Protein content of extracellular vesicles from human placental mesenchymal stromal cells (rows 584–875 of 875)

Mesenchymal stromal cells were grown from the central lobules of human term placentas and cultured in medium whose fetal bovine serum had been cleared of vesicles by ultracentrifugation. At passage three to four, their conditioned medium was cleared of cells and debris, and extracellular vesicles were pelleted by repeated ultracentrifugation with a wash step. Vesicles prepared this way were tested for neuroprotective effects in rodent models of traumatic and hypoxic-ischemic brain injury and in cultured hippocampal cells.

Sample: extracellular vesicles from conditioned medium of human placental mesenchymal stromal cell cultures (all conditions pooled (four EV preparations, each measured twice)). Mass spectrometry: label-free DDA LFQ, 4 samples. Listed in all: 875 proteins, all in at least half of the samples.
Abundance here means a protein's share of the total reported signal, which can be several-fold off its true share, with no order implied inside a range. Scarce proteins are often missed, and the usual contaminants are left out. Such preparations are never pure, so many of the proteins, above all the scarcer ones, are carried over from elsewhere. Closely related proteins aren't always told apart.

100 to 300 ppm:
- ABI1 Abl interactor 1 [Q8IZP0]	annotated in: cytoplasm and nucleus
- ADAM9 Disintegrin and metalloproteinase domain-containing protein 9 [Q13443]	annotated in: cell membrane and secreted
- ANTXR1 Anthrax toxin receptor 1 [Q9H6X2]	annotated in: cell membrane and cell projection
- AP2M1 AP-2 complex subunit mu [Q96CW1]	annotated in: cell membrane and membrane
- BCAP31 B-cell receptor-associated protein 31 [P51572]	annotated in: endoplasmic reticulum
- CBR1 Carbonyl reductase [NADPH] 1 [P16152]	annotated in: cytoplasm
- CD248 Endosialin [Q9HCU0]	annotated in: membrane
- CD63 CD63 antigen [P08962]	annotated in: cell membrane and lysosome
- COPB1 Coatomer subunit beta [P53618]	annotated in: cytoplasm and Golgi
- CTTN Src substrate cortactin [Q14247]	annotated in: cytoplasm and cytoskeleton
- DNAJA1 DnaJ homolog subfamily A member 1 [P31689]	annotated in: membrane and cytoplasm
- DNAJC5 DnaJ homolog subfamily C member 5 [Q9H3Z4]	annotated in: cytoplasm and cytosol
- DNM1L Dynamin-1-like protein [O00429]	annotated in: cytoplasm and cytosol
- ECE1 Endothelin-converting enzyme 1 [P42892]	annotated in: cell membrane
- ENAH Protein enabled homolog [Q8N8S7]	annotated in: cytoplasm and cytoskeleton
- ERBIN Erbin [Q96RT1]	annotated in: cell junction and hemidesmosome
- FHL1 Four and a half LIM domains protein 1 [Q13642]	annotated in: cytoplasm and nucleus
- FKBP10 Peptidyl-prolyl cis-trans isomerase FKBP10 [Q96AY3]	annotated in: endoplasmic reticulum
- GDI1 Rab GDP dissociation inhibitor alpha [P31150]	annotated in: cytoplasm and Golgi
- GNG11 Guanine nucleotide-binding protein G(I)/G(S)/G(O) subunit gamma-11 [P61952]	annotated in: cell membrane
- HNRNPA2B1 Heterogeneous nuclear ribonucleoproteins A2/B1 [P22626]	annotated in: nucleus and nucleoplasm
- HNRNPH1/HNRNPH2 Heterogeneous nuclear ribonucleoprotein H [P31943]	annotated in: nucleus and nucleoplasm
- IGSF8 Immunoglobulin superfamily member 8 [Q969P0]	annotated in: cell membrane
- ITGA11 Integrin alpha-11 [Q9UKX5]	annotated in: membrane
- LOXL2 Lysyl oxidase homolog 2 [Q9Y4K0]	annotated in: secreted and extracellular space
- MAN2A1 Alpha-mannosidase 2 [Q16706]	annotated in: Golgi
- NCAM1 Neural cell adhesion molecule 1 [P13591]	annotated in: cell membrane and secreted
- NUCB1 Nucleobindin-1 [Q02818]	annotated in: Golgi and cytoplasm
- OTUB1 Ubiquitin thioesterase OTUB1 [Q96FW1]	annotated in: cytoplasm
- PDLIM5 PDZ and LIM domain protein 5 [Q96HC4]	annotated in: postsynaptic density and presynapse
- PHB1 Prohibitin 1 [P35232]	annotated in: mitochondrion and nucleus
- PRDX4 Peroxiredoxin-4 [Q13162]	annotated in: cytoplasm and endoplasmic reticulum
- PRKACB/PRKACA cAMP-dependent protein kinase catalytic subunit beta [P22694]	annotated in: cytoplasm and cell membrane
- PRKCSH Glucosidase 2 subunit beta [P14314]	annotated in: endoplasmic reticulum
- PSMC5 26S proteasome regulatory subunit 8 [P62195]	annotated in: cytoplasm and nucleus
- PTGR1 Prostaglandin reductase 1 [Q14914]	annotated in: cytoplasm
- PTPRK Receptor-type tyrosine-protein phosphatase kappa [Q15262]	annotated in: cell junction and adherens junction
- PXN Paxillin [P49023]	annotated in: cytoplasm and cytoskeleton
- RAB18 Ras-related protein Rab-18 [Q9NP72]	annotated in: endoplasmic reticulum and Golgi
- RACGAP1 Rac GTPase-activating protein 1 [Q9H0H5]	annotated in: nucleus and cytoplasm
- RAD23B UV excision repair protein RAD23 homolog B [P54727]	annotated in: nucleus and cytoplasm
- RDX Radixin [P35241]	annotated in: cell membrane and cytoplasm
- RPS14 Small ribosomal subunit protein uS11 [P62263]	annotated in: cytoplasm and nucleus
- RPS27/RPS27L Small ribosomal subunit protein eS27 [P42677]	annotated in: cytoplasm and nucleus
- RRAS2 Ras-related protein R-Ras2 [P62070]	annotated in: cell membrane and Golgi
- SDC1 Syndecan-1 [P18827]	annotated in: membrane and secreted
- SERINC3 Serine incorporator 3 [Q13530]	annotated in: cell membrane and Golgi
- SHMT2 Serine hydroxymethyltransferase, mitochondrial [P34897]	annotated in: mitochondrion and cytoplasm
- SLC5A3 Sodium/myo-inositol cotransporter [P53794]	annotated in: apical cell membrane and basolateral cell membrane
- SULF1 Extracellular sulfatase Sulf-1 [Q8IWU6]	annotated in: endoplasmic reticulum and Golgi
- TM9SF2 Transmembrane 9 superfamily member 2 [Q99805]	annotated in: endosome membrane and Golgi
- TMED7 Transmembrane emp24 domain-containing protein 7 [Q9Y3B3]	annotated in: endoplasmic reticulum and Golgi
- TNXB Tenascin-X [P22105]	annotated in: secreted and extracellular space
- TSPAN4 Tetraspanin-4 [O14817]	annotated in: cell membrane
- TSPAN6 Tetraspanin-6 [O43657]	annotated in: membrane
- UBE2V1/UBE2V2 Ubiquitin-conjugating enzyme E2 variant 1 [Q13404]	annotated in: nucleus
- UGP2 UTP--glucose-1-phosphate uridylyltransferase [Q16851]	annotated in: cytoplasm
- VCAN Versican core protein [P13611]	annotated in: secreted and extracellular space
- WLS Protein wntless homolog [Q5T9L3]	annotated in: Golgi and cytoplasmic vesicle membrane
- YES1 Tyrosine-protein kinase Yes [P07947]	annotated in: cell membrane and cytoplasm

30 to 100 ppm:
- AARS1 Alanine--tRNA ligase, cytoplasmic [P49588]	annotated in: cytoplasm and nucleus
- ACP1 Low molecular weight phosphotyrosine protein phosphatase [P24666]	annotated in: cytoplasm
- AHCYL1/AHCYL2 S-adenosylhomocysteine hydrolase-like protein 1 [O43865]	annotated in: endoplasmic reticulum and cytoplasm
- AIDA Axin interactor, dorsalization-associated protein [Q96BJ3]
- ANGPTL2 Angiopoietin-related protein 2 [Q9UKU9]	annotated in: secreted
- ARHGAP1 Rho GTPase-activating protein 1 [Q07960]	annotated in: cytoplasm
- ARPC5 Actin-related protein 2/3 complex subunit 5 [O15511]	annotated in: cytoplasm and cytoskeleton
- B4GAT1 Beta-1,4-glucuronyltransferase 1 [O43505]	annotated in: Golgi
- CAD Multifunctional protein CAD [P27708]	annotated in: cytoplasm and nucleus
- CAPN1 Calpain-1 catalytic subunit [P07384]	annotated in: cytoplasm and cell membrane
- CAPZA2 F-actin-capping protein subunit alpha-2 [P47755]
- CD46 Membrane cofactor protein [P15529]	annotated in: cytoplasmic vesicle and secretory vesicle
- CD99L2 CD99 antigen-like protein 2 [Q8TCZ2]	annotated in: cell membrane and cell junction
- CDH13 Cadherin-13 [P55290]	annotated in: cell membrane and cytoplasm
- CEMIP Cell migration-inducing and hyaluronan-binding protein [Q8WUJ3]	annotated in: nucleus and cytoplasm
- CFL2 Cofilin-2 [Q9Y281]	annotated in: nucleus and cytoplasm
- CHMP4B Charged multivesicular body protein 4b [Q9H444]	annotated in: cytoplasm and cytosol
- CLTA Clathrin light chain A [P09496]	annotated in: cytoplasmic vesicle membrane and membrane
- CMPK1 UMP-CMP kinase [P30085]	annotated in: nucleus and cytoplasm
- CNN2 Calponin-2 [Q99439]
- CNTN1 Contactin-1 [Q12860]	annotated in: cell membrane
- COMT Catechol O-methyltransferase [P21964]	annotated in: cytoplasm and cell membrane
- COPG1 Coatomer subunit gamma-1 [Q9Y678]	annotated in: cytoplasm and Golgi
- COX4I1 Cytochrome c oxidase subunit 4 isoform 1, mitochondrial [P13073]	annotated in: mitochondrion
- COX5B Cytochrome c oxidase subunit 5B, mitochondrial [P10606]	annotated in: mitochondrion
- CPM Carboxypeptidase M [P14384]	annotated in: cell membrane
- CPNE1 Copine-1 [Q99829]	annotated in: nucleus and cytoplasm
- CS Citrate synthase, mitochondrial [O75390]	annotated in: mitochondrion
- CSNK2A2 Casein kinase II subunit alpha' [P19784]	annotated in: nucleus and cytoplasm
- CTSB Cathepsin B [P07858]	annotated in: lysosome and melanosome
- CYBRD1 Plasma membrane ascorbate-dependent reductase CYBRD1 [Q53TN4]	annotated in: cell membrane and apical cell membrane
- CYRIB CYFIP-related Rac1 interactor B [Q9NUQ9]	annotated in: membrane and mitochondrion
- DCTN1 Dynactin subunit 1 [Q14203]	annotated in: cytoplasm and cytoskeleton
- DCXR L-xylulose reductase [Q7Z4W1]	annotated in: membrane
- DDX39A/DDX39B ATP-dependent RNA helicase DDX39A [O00148]	annotated in: nucleus and cytoplasm
- DDX3Y/DDX3X ATP-dependent RNA helicase DDX3Y [O15523]	annotated in: cytoplasm and nucleus
- DIP2B Disco-interacting protein 2 homolog B [Q9P265]	annotated in: cell projection and dendrite
- ECHS1 Enoyl-CoA hydratase, mitochondrial [P30084]	annotated in: mitochondrion
- EEF1B2 Elongation factor 1-beta [P24534]
- EEF1D Elongation factor 1-delta [P29692]	annotated in: nucleus
- EIF2S1 Eukaryotic translation initiation factor 2 subunit 1 [P05198]	annotated in: cytoplasm and stress granule
- EIF2S3/EIF2S3B Eukaryotic translation initiation factor 2 subunit 3 [P41091]	annotated in: cytoplasm and cytosol
- EIF3C/EIF3CL Eukaryotic translation initiation factor 3 subunit C [Q99613]	annotated in: cytoplasm
- ELOB Elongin-B [Q15370]	annotated in: nucleus
- ELOC Elongin-C [Q15369]	annotated in: nucleus
- ENDOD1 Endonuclease domain-containing 1 protein [O94919]	annotated in: secreted
- EPHB4 Ephrin type-B receptor 4 [P54760]	annotated in: cell membrane
- ETFA Electron transfer flavoprotein subunit alpha, mitochondrial [P13804]	annotated in: mitochondrion
- FAM20C/FAM20A Extracellular serine/threonine protein kinase FAM20C [Q8IXL6]	annotated in: Golgi and secreted
- FAM234A Protein FAM234A [Q9H0X4]	annotated in: membrane
- FAM3C Protein FAM3C [Q92520]	annotated in: secreted and cytoplasmic vesicle
- FAT4 Protocadherin Fat 4 [Q6V0I7]	annotated in: membrane
- FBLIM1 Filamin-binding LIM protein 1 [Q8WUP2]	annotated in: cell junction and focal adhesion
- FH Fumarate hydratase, mitochondrial [P07954]	annotated in: mitochondrion and cytoplasm
- FSTL1 Follistatin-related protein 1 [Q12841]	annotated in: secreted
- GCN1 Stalled ribosome sensor GCN1 [Q92616]	annotated in: cytoplasm
- GJC1 Gap junction gamma-1 protein [P36383]	annotated in: cell membrane and cell junction
- GLG1 Golgi apparatus protein 1 [Q92896]	annotated in: Golgi and cytoplasm
- GNG5 Guanine nucleotide-binding protein G(I)/G(S)/G(O) subunit gamma-5 [P63218]	annotated in: cell membrane
- GOLGA7 Golgin subfamily A member 7 [Q7Z5G4]	annotated in: Golgi
- GOLIM4 Golgi integral membrane protein 4 [O00461]	annotated in: Golgi and endosome membrane
- GPM6A Neuronal membrane glycoprotein M6-a [P51674]	annotated in: cell membrane and cell projection
- GSN Gelsolin [P06396]	annotated in: cytoplasm and cytoskeleton
- GSTA3 Glutathione S-transferase A3 [Q16772]	annotated in: cytoplasm
- GSTM2 Glutathione S-transferase Mu 2 [P28161]	annotated in: cytoplasm
- HADHA Trifunctional enzyme subunit alpha, mitochondrial [P40939]	annotated in: mitochondrion
- HEG1 Protein HEG homolog 1 [Q9ULI3]	annotated in: cell membrane and cell junction
- HK1 Hexokinase-1 [P19367]	annotated in: mitochondrion and cytoplasm
- HMGB1 High mobility group protein B1 [P09429]	annotated in: nucleus and chromosome
- HNRNPA3 Heterogeneous nuclear ribonucleoprotein A3 [P51991]	annotated in: nucleus
- HPCAL1 Hippocalcin-like protein 1 [P37235]	annotated in: membrane
- HSPB6 Heat shock protein beta-6 [O14558]	annotated in: cytoplasm and nucleus
- IDH2 Isocitrate dehydrogenase [NADP], mitochondrial [P48735]	annotated in: mitochondrion
- IGFBP7 Insulin-like growth factor-binding protein 7 [Q16270]	annotated in: secreted
- IMPDH2 Inosine-5'-monophosphate dehydrogenase 2 [P12268]	annotated in: cytoplasm and nucleus
- IPO7 Importin-7 [O95373]	annotated in: cytoplasm and nucleus
- KIF23 Kinesin-like protein KIF23 [Q02241]	annotated in: nucleus and cytoplasm
- KIRREL1 Kin of IRRE-like protein 1 [Q96J84]	annotated in: cell membrane
- KLC1 Kinesin light chain 1 [Q07866]	annotated in: cell projection and growth cone
- KRAS GTPase KRas [P01116]	annotated in: cell membrane and endomembrane system
- LAP3 Cytosol aminopeptidase [P28838]	annotated in: cytoplasm
- LCP1 Plastin-2 [P13796]	annotated in: cytoplasm and cytoskeleton
- LRRC8A Volume-regulated anion channel subunit LRRC8A [Q8IWT6]	annotated in: cell membrane and lysosome
- MANF Mesencephalic astrocyte-derived neurotrophic factor [P55145]	annotated in: secreted and endoplasmic reticulum
- MAP2K1 Dual specificity mitogen-activated protein kinase kinase 1 [Q02750]	annotated in: cytoplasm and cytoskeleton
- MAPRE2 Microtubule-associated protein RP/EB family member 2 [Q15555]	annotated in: cytoplasm and cytoskeleton
- MBOAT7 Membrane-bound acylglycerophosphatidylinositol O-acyltransferase MBOAT7 [Q96N66]	annotated in: endoplasmic reticulum
- MTPN Myotrophin [P58546]	annotated in: cytoplasm and nucleus
- MYL9 Myosin regulatory light polypeptide 9 [P24844]	annotated in: cytoplasm and cytoskeleton
- MYLK Myosin light chain kinase, smooth muscle [Q15746]	annotated in: cytoplasm and cell projection
- MYO1D Unconventional myosin-Id [O94832]	annotated in: cytoplasm and perikaryon
- NDRG1 Protein NDRG1 [Q92597]	annotated in: cytoplasm and cytosol
- NOTCH1 Neurogenic locus notch homolog protein 1 [P46531]	annotated in: cell membrane and late endosome membrane
- NUCB2 Nucleobindin-2 [P80303]	annotated in: Golgi and membrane
- OGFRL1 Opioid growth factor receptor-like protein 1 [Q5TC84]
- OLFML3 Olfactomedin-like protein 3 [Q9NRN5]	annotated in: secreted
- OXSR1 Serine/threonine-protein kinase OSR1 [O95747]	annotated in: cytoplasm
- P4HA1 Prolyl 4-hydroxylase subunit alpha-1 [P13674]	annotated in: endoplasmic reticulum
- PACSIN2 Protein kinase C and casein kinase substrate in neurons protein 2 [Q9UNF0]	annotated in: cytoplasm and cytoskeleton
- PAK2/PAK3 Serine/threonine-protein kinase PAK 2 [Q13177]	annotated in: cytoplasm and nucleus
- PALLD Palladin [Q8WX93]	annotated in: cytoplasm and cytoskeleton
- PARVB Beta-parvin [Q9HBI1]	annotated in: cell junction and focal adhesion
- PDCD10 Programmed cell death protein 10 [Q9BUL8]	annotated in: cytoplasm and Golgi
- PDGFD Platelet-derived growth factor D [Q9GZP0]	annotated in: secreted
- PDGFRA Platelet-derived growth factor receptor alpha [P16234]	annotated in: cell membrane and cell projection
- PDLIM1 PDZ and LIM domain protein 1 [O00151]	annotated in: cytoplasm and cytoskeleton
- PEF1 Peflin [Q9UBV8]	annotated in: cytoplasm and endoplasmic reticulum
- PELP1 Proline-, glutamic acid- and leucine-rich protein 1 [Q8IZL8]	annotated in: nucleus and nucleolus
- PFDN2 Prefoldin subunit 2 [Q9UHV9]	annotated in: nucleus and cytoplasm
- PLAT Tissue-type plasminogen activator [P00750]	annotated in: secreted and extracellular space
- PLOD1 Procollagen-lysine,2-oxoglutarate 5-dioxygenase 1 [Q02809]	annotated in: rough endoplasmic reticulum membrane
- PLSCR3 Phospholipid scramblase 3 [Q9NRY6]	annotated in: mitochondrion and nucleus
- PODXL Podocalyxin [O00592]	annotated in: apical cell membrane and cell projection
- PRDX3 Thioredoxin-dependent peroxide reductase, mitochondrial [P30048]	annotated in: mitochondrion and cytoplasm
- PRKCB/PRKCA Protein kinase C beta type [P05771]	annotated in: cytoplasm and nucleus
- PRKDC DNA-dependent protein kinase catalytic subunit [P78527]	annotated in: nucleus and nucleolus
- PRSS23 Serine protease 23 [O95084]	annotated in: secreted
- PSMC1 26S proteasome regulatory subunit 4 [P62191]	annotated in: cytoplasm and nucleus
- PSMD1 26S proteasome non-ATPase regulatory subunit 1 [Q99460]
- PSMD12 26S proteasome non-ATPase regulatory subunit 12 [O00232]
- PSMD4 26S proteasome non-ATPase regulatory subunit 4 [P55036]
- PSMD5 26S proteasome non-ATPase regulatory subunit 5 [Q16401]
- PSMD7 26S proteasome non-ATPase regulatory subunit 7 [P51665]
- RAB2A/RAB2B Ras-related protein Rab-2A [P61019]	annotated in: endoplasmic reticulum and melanosome
- RAB34 Ras-related protein Rab-34 [Q9BZG1]	annotated in: cytoplasm and Golgi
- RAB5A Ras-related protein Rab-5A [P20339]	annotated in: cell membrane and early endosome membrane
- RAB5B Ras-related protein Rab-5B [P61020]	annotated in: cell membrane and early endosome membrane
- RAP2B Ras-related protein Rap-2b [P61225]	annotated in: recycling endosome membrane
- RARS1 Arginine--tRNA ligase, cytoplasmic [P54136]	annotated in: cytoplasm and cytosol
- RASA3 Ras GTPase-activating protein 3 [Q14644]	annotated in: cell membrane
- RCN3 Reticulocalbin-3 [Q96D15]	annotated in: endoplasmic reticulum
- RECK Reversion-inducing cysteine-rich protein with Kazal motifs [O95980]	annotated in: cell membrane
- RELL1 RELT-like protein 1 [Q8IUW5]	annotated in: cell membrane
- RHEB GTP-binding protein Rheb [Q15382]	annotated in: endomembrane system and lysosome
- RPL26/RPL26L1 Large ribosomal subunit protein uL24 [P61254]	annotated in: cytoplasm
- RPL35 Large ribosomal subunit protein uL29 [P42766]	annotated in: cytoplasm
- RPN2 Dolichyl-diphosphooligosaccharide--protein glycosyltransferase subunit 2 [P04844]	annotated in: endoplasmic reticulum
- RPS17 Small ribosomal subunit protein eS17 [P08708]	annotated in: cytoplasm and nucleus
- RPS19 Small ribosomal subunit protein eS19 [P39019]	annotated in: cytoplasm and nucleus
- RPS25 Small ribosomal subunit protein eS25 [P62851]	annotated in: cytoplasm
- RPS26/RPS26P11 Small ribosomal subunit protein eS26 [P62854]	annotated in: cytoplasm and cytosol
- RPS5 Small ribosomal subunit protein uS7 [P46782]	annotated in: cytoplasm and nucleus
- RRM1 Ribonucleoside-diphosphate reductase large subunit [P23921]	annotated in: cytoplasm
- RTCB RNA-splicing ligase RtcB homolog [Q9Y3I0]	annotated in: nucleus and cytoplasm
- SARS1 Serine--tRNA ligase, cytoplasmic [P49591]	annotated in: cytoplasm and nucleus
- SEC13 Protein SEC13 homolog [P55735]	annotated in: cytoplasmic vesicle and copii-coated vesicle membrane
- SEC31A Protein transport protein Sec31A [O94979]	annotated in: cytoplasm and cytoplasmic vesicle
- SEC61A1 Protein transport protein Sec61 subunit alpha isoform 1 [P61619]	annotated in: endoplasmic reticulum
- SERPINE1 Plasminogen activator inhibitor 1 [P05121]	annotated in: secreted
- SFXN1 Sideroflexin-1 [Q9H9B4]	annotated in: mitochondrion
- SGTA Small glutamine-rich tetratricopeptide repeat-containing protein alpha [O43765]	annotated in: cytoplasm and nucleus
- SLC16A2 Monocarboxylate transporter 8 [P36021]	annotated in: cell membrane and apical cell membrane
- SLC29A1 Equilibrative nucleoside transporter 1 [Q99808]	annotated in: basolateral cell membrane and apical cell membrane
- SLC35F6 Solute carrier family 35 member F6 [Q8N357]	annotated in: mitochondrion and lysosome
- SND1 Staphylococcal nuclease domain-containing protein 1 [Q7KZF4]	annotated in: cytoplasm and nucleus
- SPON2 Spondin-2 [Q9BUD6]	annotated in: secreted and extracellular space
- SRSF1 Serine/arginine-rich splicing factor 1 [Q07955]	annotated in: cytoplasm and nucleus
- SRSF7 Serine/arginine-rich splicing factor 7 [Q16629]	annotated in: nucleus and cytoplasm
- STAT1 Signal transducer and activator of transcription 1-alpha/beta [P42224]	annotated in: cytoplasm and nucleus
- STT3A Dolichyl-diphosphooligosaccharide--protein glycosyltransferase subunit STT3A [P46977]	annotated in: endoplasmic reticulum
- STX12 Syntaxin-12 [Q86Y82]	annotated in: endosome membrane and Golgi
- STX2 Syntaxin-2 [P32856]	annotated in: membrane
- STXBP1 Syntaxin-binding protein 1 [P61764]	annotated in: cytoplasm and cytosol
- TAOK3/TAOK1 Serine/threonine-protein kinase TAO3 [Q9H2K8]	annotated in: cytoplasm and cell membrane
- TARS1 Threonine--tRNA ligase 1, cytoplasmic [P26639]	annotated in: cytoplasm
- TIE1 Tyrosine-protein kinase receptor Tie-1 [P35590]	annotated in: cell membrane
- TIMP3 Metalloproteinase inhibitor 3 [P35625]	annotated in: secreted and extracellular space
- TMED4 Transmembrane emp24 domain-containing protein 4 [Q7Z7H5]	annotated in: endoplasmic reticulum
- TNC Tenascin [P24821]	annotated in: secreted and extracellular space
- TNS1 Tensin-1 [Q9HBL0]	annotated in: cell surface and cell junction
- TPP2 Tripeptidyl-peptidase 2 [P29144]	annotated in: cytoplasm and nucleus
- TRIP6 Thyroid receptor-interacting protein 6 [Q15654]	annotated in: cytoplasm and cytoskeleton
- TUBB2B/TUBB2A Tubulin beta-2B chain [Q9BVA1]	annotated in: cytoplasm and cytoskeleton
- TUBB4A Tubulin beta-4A chain [P04350]	annotated in: cytoplasm and cytoskeleton
- TUFM Elongation factor Tu, mitochondrial [P49411]	annotated in: mitochondrion
- TXNDC5 Thioredoxin domain-containing protein 5 [Q8NBS9]	annotated in: endoplasmic reticulum
- UBE2D2/UBE2D3/UBE2D4/… Ubiquitin-conjugating enzyme E2 D2 [P62837]
- UBE2L3/UBE2L5 Ubiquitin-conjugating enzyme E2 L3 [P68036]	annotated in: nucleus and cytoplasm
- UBR4 E3 ubiquitin-protein ligase UBR4 [Q5T4S7]	annotated in: cytoplasm and cytoskeleton
- UQCRC1 Cytochrome b-c1 complex subunit 1, mitochondrial [P31930]	annotated in: mitochondrion
- UQCRC2 Cytochrome b-c1 complex subunit 2, mitochondrial [P22695]	annotated in: mitochondrion
- USP14 Ubiquitin carboxyl-terminal hydrolase 14 [P54578]	annotated in: cytoplasm and cell membrane
- VAPA Vesicle-associated membrane protein-associated protein A [Q9P0L0]	annotated in: endoplasmic reticulum and cell membrane
- VARS1 Valine--tRNA ligase [P26640]
- XPNPEP1 Xaa-Pro aminopeptidase 1 [Q9NQW7]	annotated in: cytoplasm and cytosol
- XPO1 Exportin-1 [O14980]	annotated in: cytoplasm and nucleus
- YARS1 Tyrosine--tRNA ligase, cytoplasmic [P54577]	annotated in: cytoplasm and nucleus

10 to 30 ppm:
- ADAMTS1 A disintegrin and metalloproteinase with thrombospondin motifs 1 [Q9UHI8]	annotated in: secreted and extracellular space
- AEBP1 Adipocyte enhancer-binding protein 1 [Q8IUX7]	annotated in: secreted and cytoplasm
- AK1 Adenylate kinase isoenzyme 1 [P00568]	annotated in: cytoplasm
- BRK1 Protein BRICK1 [Q8WUW1]	annotated in: cytoplasm and cytoskeleton
- CDH11 Cadherin-11 [P55287]	annotated in: cell membrane
- CHCHD3 MICOS complex subunit MIC19 [Q9NX63]	annotated in: mitochondrion and cytoplasm
- CSE1L Exportin-2 [P55060]	annotated in: cytoplasm and nucleus
- DCTN3 Dynactin subunit 3 [O75935]	annotated in: cytoplasm and cytoskeleton
- DDX1 ATP-dependent RNA helicase DDX1 [Q92499]	annotated in: nucleus and cytoplasm
- DLD Dihydrolipoyl dehydrogenase, mitochondrial [P09622]	annotated in: mitochondrion and nucleus
- EFEMP1 EGF-containing fibulin-like extracellular matrix protein 1 [Q12805]	annotated in: secreted and extracellular space
- EIF3A Eukaryotic translation initiation factor 3 subunit A [Q14152]	annotated in: cytoplasm
- EIF3L Eukaryotic translation initiation factor 3 subunit L [Q9Y262]	annotated in: cytoplasm
- EPB41 Protein 4.1 [P11171]	annotated in: cytoplasm and cytoskeleton
- GNE Bifunctional UDP-N-acetylglucosamine 2-epimerase/N-acetylmannosamine kinase [Q9Y223]	annotated in: cytoplasm and cytosol
- HSD17B4 Peroxisomal multifunctional enzyme type 2 [P51659]	annotated in: peroxisome
- HSPH1 Heat shock protein 105 kDa [Q92598]	annotated in: cytoplasm
- IMMT MICOS complex subunit MIC60 [Q16891]	annotated in: mitochondrion
- JAM3 Junctional adhesion molecule C [Q9BX67]	annotated in: cell membrane and cell junction
- LRPPRC Leucine-rich PPR motif-containing protein, mitochondrial [P42704]	annotated in: mitochondrion and nucleus
- MBNL1/MBNL2 Muscleblind-like protein 1 [Q9NR56]	annotated in: nucleus and cytoplasm
- MMP2 72 kDa type IV collagenase [P08253]	annotated in: secreted and extracellular space
- MT2A Metallothionein-2 [P02795]
- MVB12A Multivesicular body subunit 12A [Q96EY5]	annotated in: cytoplasm and nucleus
- MXRA8 Matrix remodeling-associated protein 8 [Q9BRK3]	annotated in: cell membrane and cell junction
- NIBAN1 Protein Niban 1 [Q9BZQ8]	annotated in: cytoplasm and membrane
- NONO Non-POU domain-containing octamer-binding protein [Q15233]	annotated in: nucleus and nucleolus
- NOTCH2 Neurogenic locus notch homolog protein 2 [Q04721]	annotated in: cell membrane and nucleus
- NOTCH3 Neurogenic locus notch homolog protein 3 [Q9UM47]	annotated in: cell membrane and nucleus
- NUMA1 Nuclear mitotic apparatus protein 1 [Q14980]	annotated in: nucleus and nucleoplasm
- PDGFC Platelet-derived growth factor C [Q9NRA1]	annotated in: cytoplasm and cytosol
- PEA15 Astrocytic phosphoprotein PEA-15 [Q15121]	annotated in: cytoplasm
- PICALM Phosphatidylinositol-binding clathrin assembly protein [Q13492]	annotated in: cell membrane and membrane
- PLCB3 1-phosphatidylinositol 4,5-bisphosphate phosphodiesterase beta-3 [Q01970]	annotated in: cytoplasm and membrane
- PSMD9 26S proteasome non-ATPase regulatory subunit 9 [O00233]
- PTP4A2/PTP4A1 Protein tyrosine phosphatase type IVA 2 [Q12974]	annotated in: cell membrane and early endosome
- QPCT Glutaminyl-peptide cyclotransferase [Q16769]	annotated in: secreted
- SLC20A2 Sodium-dependent phosphate transporter 2 [Q08357]	annotated in: cell membrane and apical cell membrane
- STUB1 E3 ubiquitin-protein ligase CHIP [Q9UNE7]	annotated in: cytoplasm and nucleus
- TES Testin [Q9UGI8]	annotated in: cytoplasm and cell junction
- TGOLN2 Trans-Golgi network integral membrane protein 2 [O43493]	annotated in: cell membrane and Golgi
- TNFRSF10B Tumor necrosis factor receptor superfamily member 10B [O14763]	annotated in: membrane
- TNPO1 Transportin-1 [Q92973]	annotated in: cytoplasm and nucleus
- USP5 Ubiquitin carboxyl-terminal hydrolase 5 [P45974]	annotated in: cytoplasm and stress granule
- VDAC3 Non-selective voltage-gated ion channel VDAC3 [Q9Y277]	annotated in: mitochondrion and membrane